Title: ERP44 Endoplasmic reticulum protein 44, Equus caballus [A0A9L0SY49]

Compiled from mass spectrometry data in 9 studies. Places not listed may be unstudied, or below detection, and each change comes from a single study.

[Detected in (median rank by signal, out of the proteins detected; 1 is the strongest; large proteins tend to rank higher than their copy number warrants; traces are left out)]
myofibroblasts  no. 250 of 3200 (1 study)
seminal plasma  no. 340 of 550 (1 study)
yolk sac fluid  no. 370 of 660 (1 study)
right ventricle  no. 1200 of 4600 (1 study)
right atrium  no. 1100 of 3900 (2 studies, 1000 to 1100)
left atrium  no. 1000 of 3100 (3 studies, 800 to 1100)
endometrium  no. 840 of 2000 (1 study)
left ventricle  no. 1300 of 3600 (2 studies)
articular cartilage  no. 1300 of 3000 (1 study)
common digital extensor tendon  no. 2100 of 3800 (1 study)
superficial digital flexor tendon  no. 2500 of 4600 (1 study)
deep digital flexor tendon  no. 2400 of 3900 (1 study)